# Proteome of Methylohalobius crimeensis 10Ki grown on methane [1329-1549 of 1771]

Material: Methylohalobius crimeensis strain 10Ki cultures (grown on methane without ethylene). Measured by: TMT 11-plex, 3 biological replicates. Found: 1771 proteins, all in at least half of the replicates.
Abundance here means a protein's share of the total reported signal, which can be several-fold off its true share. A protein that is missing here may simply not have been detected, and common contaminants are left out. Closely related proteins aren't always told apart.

| rank | gene or accession | description | abundance (ppm) |
| --- | --- | --- | --- |
| 1329 | WP_022947883.1 | flagellar motor protein | 75 |
| 1330 | WP_022949827.1 | YdcF family protein | 75 |
| 1331 | WP_022949975.1 | hypothetical protein | 74 |
| 1332 | WP_022949672.1 | nitrogen regulation protein NR(II) | 74 |
| 1333 | WP_051149736.1 | bifunctional riboflavin kinase/FAD synthetase | 74 |
| 1334 | WP_022948245.1 | ATP-binding protein | 74 |
| 1335 | WP_022948218.1 | hypothetical protein | 74 |
| 1336 | WP_022949658.1 | UDP-N-acetylmuramoyl-L-alanyl-D-glutamate--2,6-diaminopimelate ligase | 74 |
| 1337 | WP_022948808.1 | b(o/a)3-type cytochrome-c oxidase subunit 1 | 74 |
| 1338 | WP_022949786.1 | putative DNA binding domain-containing protein | 74 |
| 1339 | WP_022947033.1 | pilus assembly protein | 73 |
| 1340 | WP_022948387.1 | anthranilate phosphoribosyltransferase | 73 |
| 1341 | WP_022949466.1 | 5-(carboxyamino)imidazole ribonucleotide synthase | 73 |
| 1342 | WP_022949130.1 | pilus assembly protein PilM | 73 |
| 1343 | WP_022947212.1 | glycosyltransferase | 72 |
| 1344 | WP_022947849.1 | ribosome small subunit-dependent | 72 |
| 1345 | WP_022950142.1 | 2-hydroxyacid dehydrogenase | 72 |
| 1346 | WP_022947710.1 | M20 family metallopeptidase | 72 |
| 1347 | WP_022947352.1 | universal stress protein | 72 |
| 1348 | WP_084684936.1 | flagellar basal-body MS-ring/collar protein FliF | 72 |
| 1349 | WP_022949177.1 | nicotinate phosphoribosyltransferase | 72 |
| 1350 | WP_022950109.1 | HTH domain-containing protein | 72 |
| 1351 | WP_022949399.1 | DNA/RNA nuclease SfsA | 71 |
| 1352 | WP_051149900.1 | excinuclease ABC subunit UvrB | 71 |
| 1353 | WP_022949020.1 | glutathione synthase | 71 |
| 1354 | WP_022948096.1 | translational | 71 |
| 1355 | WP_022949355.1 | hypothetical protein | 71 |
| 1356 | WP_022948001.1 | DUF502 domain-containing protein | 71 |
| 1357 | WP_022948481.1 | FemAB family XrtA/PEP-CTERM system-associated protein | 71 |
| 1358 | WP_022949744.1 | FAD-dependent oxidoreductase | 70 |
| 1359 | WP_022948725.1 | cation-transporting P-type ATPase | 69 |
| 1360 | WP_022947001.1 | hypothetical protein | 69 |
| 1361 | WP_022948511.1 | ABC transporter ATP-binding protein | 68 |
| 1362 | WP_084684901.1 | PAS domain S-box protein | 68 |
| 1363 | WP_022949923.1 | FMN-binding glutamate synthase family protein | 68 |
| 1364 | WP_022949892.1 | TPM domain-containing protein | 68 |
| 1365 | WP_022947359.1 | hypothetical protein | 68 |
| 1366 | WP_022949432.1 | pyrroloquinoline quinone biosynthesis protein PqqE | 68 |
| 1367 | WP_022947625.1 | phosphoadenylyl-sulfate reductase | 67 |
| 1368 | WP_161624023.1 | cyclic nucleotide-binding domain-containing protein | 67 |
| 1369 | WP_026596286.1 | translocation/assembly module TamB domain-containing protein | 67 |
| 1370 | WP_022948042.1 | type II secretion system protein | 67 |
| 1371 | WP_022949670.1 | ammonium transporter | 67 |
| 1372 | WP_022947667.1 | DNA polymerase III subunit delta | 67 |
| 1373 | WP_022949100.1 | bifunctional enoyl-CoA hydratase/phosphate acetyltransferase | 66 |
| 1374 | WP_022948052.1 | DNA-directed RNA polymerase subunit omega | 66 |
| 1375 | WP_026596354.1 | DUF4912 domain-containing protein | 66 |
| 1376 | WP_022950015.1 | 7-carboxy-7-deazaguanine synthase QueE | 66 |
| 1377 | WP_022948089.1 | methionyl-tRNA formyltransferase | 66 |
| 1378 | WP_022949010.1 | nucleoside-diphosphate sugar epimerase/dehydratase | 66 |
| 1379 | WP_022949552.1 | hypothetical protein | 66 |
| 1380 | WP_022949944.1 | carbon-nitrogen hydrolase | 66 |
| 1381 | WP_022946974.1 | oxidative damage protection protein | 66 |
| 1382 | WP_022949811.1 | hypothetical protein | 65 |
| 1383 | WP_022947366.1 | phosphate ABC transporter substrate-binding protein | 65 |
| 1384 | WP_022948103.1 | twin-arginine translocase TatA/TatE family subunit | 65 |
| 1385 | WP_022949784.1 | ParM/StbA family protein | 65 |
| 1386 | WP_022948023.1 | cupin domain-containing protein | 65 |
| 1387 | WP_022947882.1 | chemotaxis response regulator protein-glutamate methylesterase | 65 |
| 1388 | WP_022949081.1 | GNAT family N-acetyltransferase/peptidase C39 family protein | 64 |
| 1389 | WP_022947149.1 | site-specific integrase | 64 |
| 1390 | WP_022948287.1 | dethiobiotin synthase | 64 |
| 1391 | WP_022948679.1 | urease accessory protein UreG | 64 |
| 1392 | WP_022947348.1 | 5-bromo-4-chloroindolyl phosphate hydrolysis family protein | 64 |
| 1393 | WP_022949198.1 | phosphate/phosphite/phosphonate ABC transporter substrate-binding protein | 63 |
| 1394 | WP_022949470.1 | glutamate--cysteine ligase | 63 |
| 1395 | WP_022947030.1 | GspH/FimT family pseudopilin | 63 |
| 1396 | WP_022949234.1 | dTDP-4-dehydrorhamnose reductase | 63 |
| 1397 | WP_022948588.1 | efflux RND transporter permease subunit | 63 |
| 1398 | WP_022947180.1 | translation initiation factor IF-1 | 63 |
| 1399 | WP_022948935.1 | efflux RND transporter periplasmic adaptor subunit | 63 |
| 1400 | WP_152486003.1 | hypothetical protein | 62 |
| 1401 | WP_022949386.1 | arsenate reductase (glutaredoxin) | 62 |
| 1402 | WP_022948987.1 | OmpA family protein | 62 |
| 1403 | WP_022948322.1 | zinc ribbon domain-containing protein | 62 |
| 1404 | WP_022948354.1 | metallophosphoesterase | 62 |
| 1405 | WP_022947492.1 | apolipoprotein N-acyltransferase | 62 |
| 1406 | WP_022948682.1 | urease subunit alpha | 62 |
| 1407 | WP_022948494.1 | Uma2 family endonuclease | 62 |
| 1408 | WP_022947931.1 | methyl-accepting chemotaxis protein | 62 |
| 1409 | WP_022948931.1 | TetR/AcrR family transcriptional regulator | 61 |
| 1410 | WP_022949357.1 | class I SAM-dependent methyltransferase | 61 |
| 1411 | WP_051149862.1 | penicillin-binding protein 2 | 61 |
| 1412 | WP_022948717.1 | alpha/beta fold hydrolase | 61 |
| 1413 | WP_022948718.1 | DUF2267 domain-containing protein | 61 |
| 1414 | WP_022949746.1 | acetate--CoA ligase family protein | 61 |
| 1415 | WP_022948514.1 | ABC transporter permease | 60 |
| 1416 | WP_022949831.1 | hypothetical protein | 60 |
| 1417 | WP_022948786.1 | high frequency lysogenization protein HflD | 60 |
| 1418 | WP_022947684.1 | integration host factor subunit alpha | 59 |
| 1419 | WP_022949444.1 | flagellar basal body L-ring protein FlgH | 59 |
| 1420 | WP_022950014.1 | 7-cyano-7-deazaguanine synthase QueC | 59 |
| 1421 | WP_022946977.1 | hypothetical protein | 59 |
| 1422 | WP_022947709.1 | cAMP-activated global transcriptional regulator CRP | 59 |
| 1423 | WP_022948223.1 | hypothetical protein | 59 |
| 1424 | WP_022948763.1 | DNA polymerase III subunit delta' | 58 |
| 1425 | WP_022947869.1 | flagellar motor switch protein FliN | 58 |
| 1426 | WP_022947052.1 | guanylate kinase | 58 |
| 1427 | WP_051149863.1 | HD domain-containing protein | 58 |
| 1428 | WP_022949214.1 | ATP-binding protein | 58 |
| 1429 | WP_022949863.1 | zinc-dependent alcohol dehydrogenase family protein | 58 |
| 1430 | WP_022948381.1 | thermonuclease family protein | 58 |
| 1431 | WP_022948158.1 | carbamoyltransferase HypF | 57 |
| 1432 | WP_022948731.1 | pirin family protein | 57 |
| 1433 | WP_051149717.1 | glycosyltransferase family 2 protein | 57 |
| 1434 | WP_022947659.1 | Flp pilus assembly protein CpaB | 57 |
| 1435 | WP_022949014.1 | dihydroorotase | 57 |
| 1436 | WP_022949735.1 | diguanylate cyclase | 57 |
| 1437 | WP_022949243.1 | SDR family NAD(P)-dependent oxidoreductase | 56 |
| 1438 | WP_022947083.1 | efflux RND transporter periplasmic adaptor subunit | 56 |
| 1439 | WP_022949011.1 | YggS family pyridoxal phosphate-dependent enzyme | 56 |
| 1440 | WP_022948081.1 | gamma-glutamyltransferase | 56 |
| 1441 | WP_022949172.1 | heme lyase CcmF/NrfE family subunit | 56 |
| 1442 | WP_022947221.1 | DUF2304 domain-containing protein | 55 |
| 1443 | WP_022949400.1 | BON domain-containing protein | 55 |
| 1444 | WP_022949278.1 | hypothetical protein | 54 |
| 1445 | WP_022948508.1 | glycosyltransferase family 4 protein | 54 |
| 1446 | WP_022949931.1 | 23S rRNA (uridine(2552)-2'-O)-methyltransferase RlmE | 54 |
| 1447 | WP_022949760.1 | hypothetical protein | 54 |
| 1448 | WP_022948711.1 | dihydrolipoyl dehydrogenase | 54 |
| 1449 | WP_321162851.1 | 3-oxoacyl-ACP reductase FabG | 54 |
| 1450 | WP_161624016.1 | hydantoinase/oxoprolinase family protein | 54 |
| 1451 | WP_022948072.1 | cell division ATP-binding protein FtsE | 54 |
| 1452 | WP_022948141.1 | alpha/beta fold hydrolase | 53 |
| 1453 | WP_084684854.1 | DUF937 domain-containing protein | 53 |
| 1454 | WP_022949599.1 | hypothetical protein | 53 |
| 1455 | WP_022948865.1 | hypothetical protein | 53 |
| 1456 | WP_022949576.1 | protease HtpX | 53 |
| 1457 | WP_022948299.1 | 3-hydroxyacyl-ACP dehydratase FabZ | 53 |
| 1458 | WP_022949443.1 | flagellar basal-body rod protein FlgG | 53 |
| 1459 | WP_026596459.1 | glycosyl hydrolase family 65 protein | 52 |
| 1460 | WP_022947101.1 | cytochrome c oxidase subunit II | 52 |
| 1461 | WP_235044549.1 | TRAP transporter large permease | 52 |
| 1462 | WP_152486010.1 | DUF3971 domain-containing protein | 52 |
| 1463 | WP_022947839.1 | AarF/UbiB family protein | 52 |
| 1464 | WP_022949594.1 | succinate dehydrogenase, cytochrome b556 subunit | 52 |
| 1465 | WP_022949940.1 | heat-inducible transcriptional repressor HrcA | 52 |
| 1466 | WP_026596610.1 | pyrroloquinoline quinone biosynthesis protein PqqB | 52 |
| 1467 | WP_022949189.1 | hypothetical protein | 52 |
| 1468 | WP_022947245.1 | WecB/TagA/CpsF family glycosyltransferase | 52 |
| 1469 | WP_022949970.1 | restriction endonuclease subunit S | 52 |
| 1470 | WP_022949084.1 | succinylglutamate desuccinylase/aspartoacylase family protein | 51 |
| 1471 | WP_022949502.1 | hypothetical protein | 51 |
| 1472 | WP_051149759.1 | thiamine-phosphate kinase | 51 |
| 1473 | WP_022947447.1 | hypothetical protein | 51 |
| 1474 | WP_022947415.1 | pyridoxal-dependent decarboxylase | 50 |
| 1475 | WP_022948209.1 | DUF4347 domain-containing protein | 50 |
| 1476 | WP_022947863.1 | 3-isopropylmalate dehydratase small subunit | 50 |
| 1477 | WP_022949737.1 | metallophosphoesterase | 50 |
| 1478 | WP_084684897.1 | type II toxin-antitoxin system RelE/ParE family toxin | 50 |
| 1479 | WP_022947414.1 | GFA family protein | 50 |
| 1480 | WP_022949504.1 | magnesium/cobalt transporter CorA | 50 |
| 1481 | WP_022948095.1 | rhodanese-like domain-containing protein | 49 |
| 1482 | WP_022948241.1 | formylmethanofuran--tetrahydromethanopterin N-formyltransferase | 49 |
| 1483 | WP_022947020.1 | shikimate dehydrogenase | 49 |
| 1484 | WP_022949922.1 | acetolactate synthase large subunit | 49 |
| 1485 | WP_022947875.1 | flagellar biosynthesis protein FlhA | 49 |
| 1486 | WP_051149788.1 | GtrA family protein | 49 |
| 1487 | WP_022948054.1 | ATP-dependent DNA helicase RecG | 48 |
| 1488 | WP_022949983.1 | glycerol kinase | 48 |
| 1489 | WP_026596253.1 | aspartate 1-decarboxylase | 48 |
| 1490 | WP_022948427.1 | ATP-dependent RNA helicase HrpA | 48 |
| 1491 | WP_022950159.1 | CocE/NonD family hydrolase | 48 |
| 1492 | WP_022947988.1 | translation elongation factor 4 | 48 |
| 1493 | WP_022947126.1 | type III-B CRISPR module RAMP protein Cmr4 | 48 |
| 1494 | WP_022949907.1 | cobalamin-independent methionine synthase II family protein | 48 |
| 1495 | WP_022950106.1 | adenosylcobalamin-dependent ribonucleoside-diphosphate reductase | 47 |
| 1496 | WP_022947379.1 | hypothetical protein | 47 |
| 1497 | WP_040574313.1 | M48 family metalloprotease | 47 |
| 1498 | WP_022947048.1 | Nudix family hydrolase | 47 |
| 1499 | WP_022948404.1 | glycosyltransferase | 47 |
| 1500 | WP_022949070.1 | biofilm regulation protein kinase SiaB | 47 |
| 1501 | WP_022949974.1 | SMEK domain-containing protein | 47 |
| 1502 | WP_022949665.1 | tRNA (5-methylaminomethyl-2-thiouridylate)-methyltransferase | 46 |
| 1503 | WP_022948049.1 | endonuclease III | 46 |
| 1504 | WP_022947565.1 | ABC transporter ATP-binding protein | 46 |
| 1505 | WP_051149812.1 | phosphotransferase | 46 |
| 1506 | WP_022949271.1 | BCCT family transporter | 46 |
| 1507 | WP_152485929.1 | membrane-bound lytic murein transglycosylase MltF | 46 |
| 1508 | WP_022949256.1 | DUF190 domain-containing protein | 46 |
| 1509 | WP_022948202.1 | pyridoxal phosphate-dependent aminotransferase | 45 |
| 1510 | WP_040574325.1 | carbohydrate kinase | 45 |
| 1511 | WP_022949911.1 | ATP-binding cassette domain-containing protein | 45 |
| 1512 | WP_022948125.1 | ATP-binding protein | 45 |
| 1513 | WP_022948353.1 | LPS export ABC transporter permease LptG | 45 |
| 1514 | WP_022948088.1 | peptide deformylase | 44 |
| 1515 | WP_022949445.1 | flagellar basal body P-ring protein FlgI | 44 |
| 1516 | WP_022949914.1 | carboxymuconolactone decarboxylase family protein | 44 |
| 1517 | WP_152486013.1 | cytochrome c | 44 |
| 1518 | WP_022947025.1 | carboxy-S-adenosyl-L-methionine synthase CmoA | 43 |
| 1519 | WP_022948913.1 | bifunctional proline dehydrogenase/L-glutamate gamma-semialdehyde dehydrogenase PutA | 43 |
| 1520 | WP_084684829.1 | UvrD-helicase domain-containing protein | 43 |
| 1521 | WP_022947261.1 | tRNA(fMet)-specific endonuclease VapC | 43 |
| 1522 | WP_022950110.1 | hypothetical protein | 43 |
| 1523 | WP_026596152.1 | glycosyltransferase | 43 |
| 1524 | WP_022947861.1 | adenylate kinase | 43 |
| 1525 | WP_022947567.1 | cytochrome b/b6 domain-containing protein | 43 |
| 1526 | WP_022949750.1 | glutaconate CoA-transferase | 43 |
| 1527 | WP_022948639.1 | hydantoinase B/oxoprolinase family protein | 42 |
| 1528 | WP_022948644.1 | 23S rRNA (uracil(1939)-C(5))-methyltransferase RlmD | 42 |
| 1529 | WP_022949335.1 | glycosyltransferase family 2 protein | 42 |
| 1530 | WP_022948217.1 | efflux RND transporter permease subunit | 41 |
| 1531 | WP_022948893.1 | ribosome maturation factor RimM | 41 |
| 1532 | WP_022948032.1 | cytochrome P460 family protein | 41 |
| 1533 | WP_022947335.1 | virulence RhuM family protein | 40 |
| 1534 | WP_022950126.1 | phenylpyruvate tautomerase MIF-related protein | 40 |
| 1535 | WP_084684918.1 | flagellar basal body P-ring formation chaperone FlgA | 40 |
| 1536 | WP_022950021.1 | tol-pal system-associated acyl-CoA thioesterase | 40 |
| 1537 | WP_022947286.1 | hypothetical protein | 40 |
| 1538 | WP_022949008.1 | prolyl aminopeptidase | 40 |
| 1539 | WP_022947480.1 | RNA chaperone Hfq | 39 |
| 1540 | WP_022947992.1 |  | 39 |
| 1541 | WP_022949231.1 | dTDP-glucose 4,6-dehydratase | 39 |
| 1542 | WP_022949719.1 | hypothetical protein | 39 |
| 1543 | WP_022948301.1 | DNA polymerase III subunit alpha | 39 |
| 1544 | WP_200861528.1 | hypothetical protein | 39 |
| 1545 | WP_022949186.1 | DNA-3-methyladenine glycosylase | 39 |
| 1546 | WP_022949085.1 | 30S ribosomal protein S6--L-glutamate ligase | 39 |
| 1547 | WP_022948764.1 | dTMP kinase | 39 |
| 1548 | WP_022949984.1 | glycerol-3-phosphate dehydrogenase/oxidase | 39 |
| 1549 | WP_022948877.1 | glutamate--tRNA ligase | 39 |